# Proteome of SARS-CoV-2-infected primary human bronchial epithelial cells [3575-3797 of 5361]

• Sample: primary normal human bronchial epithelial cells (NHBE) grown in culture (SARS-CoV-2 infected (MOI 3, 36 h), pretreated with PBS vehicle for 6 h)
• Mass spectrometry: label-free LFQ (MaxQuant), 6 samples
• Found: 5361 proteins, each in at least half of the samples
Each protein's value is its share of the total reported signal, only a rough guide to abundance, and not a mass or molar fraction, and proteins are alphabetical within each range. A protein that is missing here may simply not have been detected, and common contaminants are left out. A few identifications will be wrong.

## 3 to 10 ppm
• ACADSB, Short/branched chain specific acyl-CoA dehydrogenase, mitochondrial [P45954]
• ACAP2, Arf-GAP with coiled-coil, ANK repeat and PH domain-containing protein 2 [Q15057]
• ACOT11, Acyl-coenzyme A thioesterase 11 [Q8WXI4]
• ACP2, Lysosomal acid phosphatase [P11117]
• AFTPH, Aftiphilin [Q6ULP2]
• AGTRAP, Type-1 angiotensin II receptor-associated protein [Q6RW13]
• AKAP8, A-kinase anchor protein 8 [O43823]
• AKT2, RAC-beta serine/threonine-protein kinase [P31751]
• ALG13, UDP-N-acetylglucosamine transferase subunit ALG13 [Q9NP73]
• ANTXR2, Anthrax toxin receptor 2 [P58335]
• ARHGAP27, Rho GTPase-activating protein 27 [Q6ZUM4]
• ARMH3, Armadillo-like helical domain-containing protein 3 [Q5T2E6]
• ATP2C1, Calcium-transporting ATPase type 2C member 1 [P98194]
• ATRN, Attractin [O75882]
• BABAM2, BRISC and BRCA1-A complex member 2 [Q9NXR7]
• BCAT1, Branched-chain-amino-acid aminotransferase, cytosolic [P54687]
• BCCIP, BRCA2 and CDKN1A-interacting protein [Q9P287]
• BMP2K, BMP-2-inducible protein kinase [Q9NSY1]
• BORCS6, BLOC-1-related complex subunit 6 [Q96GS4]
• CARD19, Caspase recruitment domain-containing protein 19 [Q96LW7]
• CARD6, Caspase recruitment domain-containing protein 6 [Q9BX69]
• CCDC134, Coiled-coil domain-containing protein 134 [Q9H6E4]
• CCDC43, Coiled-coil domain-containing protein 43 [Q96MW1]
• CCNDBP1, Cyclin-D1-binding protein 1 [O95273]
• CDC34, Ubiquitin-conjugating enzyme E2 R1 [P49427]
• CDC73, Parafibromin [Q6P1J9]
• CERCAM, Inactive glycosyltransferase 25 family member 3 [Q5T4B2]
• CHLSN, Protein cholesin [Q9BRJ6]
• CHMP2B, Charged multivesicular body protein 2b [Q9UQN3]
• CIRBP, Cold-inducible RNA-binding protein [Q14011]
• CLNS1A, Methylosome subunit pICln [P54105]
• CMBL, Carboxymethylenebutenolidase homolog [Q96DG6]
• COMMD1, COMM domain-containing protein 1 [Q8N668]
• COMMD8, COMM domain-containing protein 8 [Q9NX08]
• CORO2A, Coronin-2A [Q92828]
• COX17, Cytochrome c oxidase copper chaperone [Q14061]
• COX6B1, Cytochrome c oxidase subunit 6B1 [P14854]
• CPEB2, Cytoplasmic polyadenylation element-binding protein 2 [Q7Z5Q1]
• CRAT, Carnitine O-acetyltransferase [P43155]
• CRELD2, Protein disulfide isomerase CRELD2 [Q6UXH1]
• CRTAP, Cartilage-associated protein [O75718]
• CTSH, Pro-cathepsin H [P09668]
• CTSL, Procathepsin L [P07711]
• CYP27B1, 25-hydroxyvitamin D-1 alpha hydroxylase, mitochondrial [O15528]
• DAD1, Dolichyl-diphosphooligosaccharide--protein glycosyltransferase subunit DAD1 [P61803]
• DCAF8, DDB1- and CUL4-associated factor 8 [Q5TAQ9]
• DCTN5, Dynactin subunit 5 [Q9BTE1]
• DCUN1D5, DCN1-like protein 5 [Q9BTE7]
• DDX24, ATP-dependent RNA helicase DDX24 [Q9GZR7]
• DDX52, Probable ATP-dependent RNA helicase DDX52 [Q9Y2R4]
• DECR2, Peroxisomal 2,4-dienoyl-CoA reductase [(3E)-enoyl-CoA-producing] [Q9NUI1]
• DEK, Protein DEK [P35659]
• DLG3, Disks large homolog 3 [Q92796]
• DNAJC11, DnaJ homolog subfamily C member 11 [Q9NVH1]
• DNTTIP2, Deoxynucleotidyltransferase terminal-interacting protein 2 [Q5QJE6]
• DPP7, Dipeptidyl peptidase 2 [Q9UHL4]
• DPP8, Dipeptidyl peptidase 8 [Q6V1X1]
• DUSP12, Dual specificity protein phosphatase 12 [Q9UNI6]
• EEFSEC, Selenocysteine-specific elongation factor [P57772]
• EMC3, ER membrane protein complex subunit 3 [Q9P0I2]
• EPB41L4B, Band 4.1-like protein 4B [Q9H329]
• ERF, ETS domain-containing transcription factor ERF [P50548]
• ERI3, ERI1 exoribonuclease 3 [O43414]
• EXOSC3, Exosome complex component RRP40 [Q9NQT5]
• FAM83F, Protein FAM83F [Q8NEG4]
• FHIP2A, FHF complex subunit HOOK interacting protein 2A [Q5W0V3]
• FPGS, Folylpolyglutamate synthase, mitochondrial [Q05932]
• FUCA1, Tissue alpha-L-fucosidase [P04066]
• FUT3/FUT5/FUT6, 3-galactosyl-N-acetylglucosaminide 4-alpha-L-fucosyltransferase FUT3 [P21217]
• FXN, Frataxin, mitochondrial [Q16595]
• GALNS, N-acetylgalactosamine-6-sulfatase [P34059]
• GALNT6, Polypeptide N-acetylgalactosaminyltransferase 6 [Q8NCL4]
• GCC1, GRIP and coiled-coil domain-containing protein 1 [Q96CN9]
• GET4, Golgi to ER traffic protein 4 homolog [Q7L5D6]
• GNL3, Guanine nucleotide-binding protein-like 3 [Q9BVP2]
• GOSR1, Golgi SNAP receptor complex member 1 [O95249]
• GPR107, Protein GPR107 [Q5VW38]
• GRK2, Beta-adrenergic receptor kinase 1 [P25098]
• GSKIP, GSK3B-interacting protein [Q9P0R6]
• GTF2E1, General transcription factor IIE subunit 1 [P29083]
• HECTD3, E3 ubiquitin-protein ligase HECTD3 [Q5T447]
• HELZ2, 3'-5' exoribonuclease HELZ2 [Q9BYK8]
• IFNGR1, Interferon gamma receptor 1 [P15260]
• IMP4, U3 small nucleolar ribonucleoprotein protein IMP4 [Q96G21]
• INTS13, Integrator complex subunit 13 [Q9NVM9]
• IRS2, Insulin receptor substrate 2 [Q9Y4H2]
• ITFG1, T-cell immunomodulatory protein [Q8TB96]
• JMJD6, Bifunctional arginine demethylase and lysyl-hydroxylase JMJD6 [Q6NYC1]
• KDF1, Keratinocyte differentiation factor 1 [Q8NAX2]
• KIAA2013, Uncharacterized protein KIAA2013 [Q8IYS2]
• KTI12, Protein KTI12 homolog [Q96EK9]
• LANCL2, LanC-like protein 2 [Q9NS86]
• LCP1, Plastin-2 [P13796]
• LIG4, DNA ligase 4 [P49917]
• LSM6, U6 snRNA-associated Sm-like protein LSm6 [P62312]
• MAD1L1, Mitotic spindle assembly checkpoint protein MAD1 [Q9Y6D9]
• MAN2B2, Epididymis-specific alpha-mannosidase [Q9Y2E5]
• MAP3K7, Mitogen-activated protein kinase kinase kinase 7 [O43318]
• MAPRE3, Microtubule-associated protein RP/EB family member 3 [Q9UPY8]
• MB21D2, Nucleotidyltransferase MB21D2 [Q8IYB1]
• MBD2, Methyl-CpG-binding domain protein 2 [Q9UBB5]
• MCCC1, Methylcrotonoyl-CoA carboxylase subunit alpha, mitochondrial [Q96RQ3]
• MECR, Enoyl-[acyl-carrier-protein] reductase, mitochondrial [Q9BV79]
• METTL1, tRNA (guanine-N(7)-)-methyltransferase [Q9UBP6]
• MICU2, Calcium uptake protein 2, mitochondrial [Q8IYU8]
• MINDY1, Ubiquitin carboxyl-terminal hydrolase MINDY-1 [Q8N5J2]
• MLST8, Target of rapamycin complex subunit LST8 [Q9BVC4]
• MOSPD2, Motile sperm domain-containing protein 2 [Q8NHP6]
• MRPL11, Large ribosomal subunit protein uL11m [Q9Y3B7]
• MRPL2, Large ribosomal subunit protein uL2m [Q5T653]
• MRPL45, Large ribosomal subunit protein mL45 [Q9BRJ2]
• MRPS10, Small ribosomal subunit protein uS10m [P82664]
• MT-ND5, NADH-ubiquinone oxidoreductase chain 5 [P03915]
• MTCH1, Mitochondrial carrier homolog 1 [Q9NZJ7]
• MTMR12, Myotubularin-related protein 12 [Q9C0I1]
• MTSS1, Protein MTSS 1 [O43312]
• MUC20, Mucin-20 [Q8N307]
• NDUFAF7, Protein arginine methyltransferase NDUFAF7, mitochondrial [Q7L592]
• NDUFB8, NADH dehydrogenase [ubiquinone] 1 beta subcomplex subunit 8, mitochondrial [O95169]
• NDUFC1, NADH dehydrogenase [ubiquinone] 1 subunit C1, mitochondrial [O43677]
• NECTIN2, Nectin-2 [Q92692]
• NES, Nestin [P48681]
• NME7, Nucleoside diphosphate kinase homolog 7 [Q9Y5B8]
• NQO2, Ribosyldihydronicotinamide dehydrogenase [quinone] [P16083]
• NUBP1, Cytosolic Fe-S cluster assembly factor NUBP1 [P53384]
• NXF1, Nuclear RNA export factor 1 [Q9UBU9]
• OSBPL11, Oxysterol-binding protein-related protein 11 [Q9BXB4]
• OXLD1, Oxidoreductase-like domain-containing protein 1 [Q5BKU9]
• P3H3, Prolyl 3-hydroxylase 3 [Q8IVL6]
• PALMD, Palmdelphin [Q9NP74]
• PCCA, Propionyl-CoA carboxylase alpha chain, mitochondrial [P05165]
• PDE4DIP, Myomegalin [Q5VU43]
• PIN4, Peptidyl-prolyl cis-trans isomerase NIMA-interacting 4 [Q9Y237]
• PISD, Phosphatidylserine decarboxylase proenzyme, mitochondrial [Q9UG56]
• PLCD3, 1-phosphatidylinositol 4,5-bisphosphate phosphodiesterase delta-3 [Q8N3E9]
• PLEKHF2, Pleckstrin homology domain-containing family F member 2 [Q9H8W4]
• PPP1R21, Protein phosphatase 1 regulatory subunit 21 [Q6ZMI0]
• PPP2R1B, Serine/threonine-protein phosphatase 2A 65 kDa regulatory subunit A beta isoform [P30154]
• PRCC, Proline-rich protein PRCC [Q92733]
• PRKAB1, 5'-AMP-activated protein kinase subunit beta-1 [Q9Y478]
• PRKCD, Protein kinase C delta type [Q05655]
• PRXL2A, Peroxiredoxin-like 2A [Q9BRX8]
• PSEN1, Presenilin-1 [P49768]
• PTK6, Protein-tyrosine kinase 6 [Q13882]
• PTP4A1/PTP4A2, Protein tyrosine phosphatase type IVA 1 [Q93096]
• PUS1, Pseudouridylate synthase 1 homolog [Q9Y606]
• PUS7, Pseudouridylate synthase 7 homolog [Q96PZ0]
• RAB2B, Ras-related protein Rab-2B [Q8WUD1]
• RABEP2, Rab GTPase-binding effector protein 2 [Q9H5N1]
• RANBP9, Ran-binding protein 9 [Q96S59]
• RBM22, Pre-mRNA-splicing factor RBM22 [Q9NW64]
• RDH10, Retinol dehydrogenase 10 [Q8IZV5]
• RHEB, GTP-binding protein Rheb [Q15382]
• RHOD, Rho-related GTP-binding protein RhoD [O00212]
• RIGI, Antiviral innate immune response receptor RIG-I [O95786]
• RILPL1, RILP-like protein 1 [Q5EBL4]
• RLIG1, RNA ligase 1 [Q8N999]
• RNF20, E3 ubiquitin-protein ligase BRE1A [Q5VTR2]
• RPP30, Ribonuclease P protein subunit p30 [P78346]
• RRAD, GTP-binding protein RAD [P55042]
• SCAF8, SR-related and CTD-associated factor 8 [Q9UPN6]
• SEC14L1, SEC14-like protein 1 [Q92503]
• SELENOO, Protein adenylyltransferase SelO, mitochondrial [Q9BVL4]
• SELENOT, Thioredoxin reductase-like selenoprotein T [P62341]
• SETD3, Actin-histidine N-methyltransferase [Q86TU7]
• SGTB, Small glutamine-rich tetratricopeptide repeat-containing protein beta [Q96EQ0]
• SH3D19, SH3 domain-containing protein 19 [Q5HYK7]
• SHARPIN, Sharpin [Q9H0F6]
• SIRT2, NAD-dependent protein deacetylase sirtuin-2 [Q8IXJ6]
• SIRT5, NAD-dependent protein deacylase sirtuin-5, mitochondrial [Q9NXA8]
• SLC11A2, Natural resistance-associated macrophage protein 2 [P49281]
• SLC1A5, Neutral amino acid transporter B(0) [Q15758]
• SLC25A12, Electrogenic aspartate/glutamate antiporter SLC25A12, mitochondrial [O75746]
• SMARCB1, SWI/SNF-related matrix-associated actin-dependent regulator of chromatin subfamily B member 1 [Q12824]
• SMG1, Serine/threonine-protein kinase SMG1 [Q96Q15]
• SORBS2, Sorbin and SH3 domain-containing protein 2 [O94875]
• SORT1, Sortilin [Q99523]
• SPG21, Maspardin [Q9NZD8]
• SPTLC2, Serine palmitoyltransferase 2 [O15270]
• STARD5, StAR-related lipid transfer protein 5 [Q9NSY2]
• SULT1A1/SULT1A2, Sulfotransferase 1A1 [P50225]
• SUPV3L1, ATP-dependent RNA helicase SUPV3L1, mitochondrial [Q8IYB8]
• TARBP2, RISC-loading complex subunit TARBP2 [Q15633]
• TBC1D17, TBC1 domain family member 17 [Q9HA65]
• TCEA1, Transcription elongation factor A protein 1 [P23193]
• TELO2, Telomere length regulation protein TEL2 homolog [Q9Y4R8]
• TEX10, Testis-expressed protein 10 [Q9NXF1]
• TFAM, Transcription factor A, mitochondrial [Q00059]
• TFE3, Transcription factor E3 [P19532]
• THOC1, THO complex subunit 1 [Q96FV9]
• THOC5, THO complex subunit 5 [Q13769]
• TIMM10, Mitochondrial import inner membrane translocase subunit Tim10 [P62072]
• TJP3, Tight junction protein ZO-3 [O95049]
• TM9SF1, Transmembrane 9 superfamily member 1 [O15321]
• TMEM106B, Transmembrane protein 106B [Q9NUM4]
• TMEM11, Transmembrane protein 11, mitochondrial [P17152]
• TMX2, Thioredoxin-related transmembrane protein 2 [Q9Y320]
• TOMM22, Mitochondrial import receptor subunit TOM22 homolog [Q9NS69]
• TRAF2, TNF receptor-associated factor 2 [Q12933]
• TRAPPC12, Trafficking protein particle complex subunit 12 [Q8WVT3]
• TRIM32, E3 ubiquitin-protein ligase TRIM32 [Q13049]
• TRMT6, tRNA (adenine(58)-N(1))-methyltransferase non-catalytic subunit TRM6 [Q9UJA5]
• TSC2, Tuberin [P49815]
• UAP1L1, UDP-N-acetylhexosamine pyrophosphorylase-like protein 1 [Q3KQV9]
• UBE2A, Ubiquitin-conjugating enzyme E2 A [P49459]
• UBE2B, Ubiquitin-conjugating enzyme E2 B [P63146]
• UBE2Q1, Ubiquitin-conjugating enzyme E2 Q1 [Q7Z7E8]
• UBR5, E3 ubiquitin-protein ligase UBR5 [O95071]
• UHRF1, E3 ubiquitin-protein ligase UHRF1 [Q96T88]
• UPF2, Regulator of nonsense transcripts 2 [Q9HAU5]
• USP19, Ubiquitin carboxyl-terminal hydrolase 19 [O94966]
• USP25, Ubiquitin carboxyl-terminal hydrolase 25 [Q9UHP3]
• VPS13A, Intermembrane lipid transfer protein VPS13A [Q96RL7]
• VPS36, Vacuolar protein-sorting-associated protein 36 [Q86VN1]
• VPS51, Vacuolar protein sorting-associated protein 51 homolog [Q9UID3]
• VSIG10L, V-set and immunoglobulin domain-containing protein 10-like [Q86VR7]
• XPOT, Exportin-T [O43592]
• YIF1B, Protein YIF1B [Q5BJH7]
• YTHDC2, 3'-5' RNA helicase YTHDC2 [Q9H6S0]
• ZCCHC8, Zinc finger CCHC domain-containing protein 8 [Q6NZY4]
• ZDHHC13, Palmitoyltransferase ZDHHC13 [Q8IUH4]
• ZNF579, Zinc finger protein 579 [Q8NAF0]
• ZNF766, Zinc finger protein 766 [Q5HY98]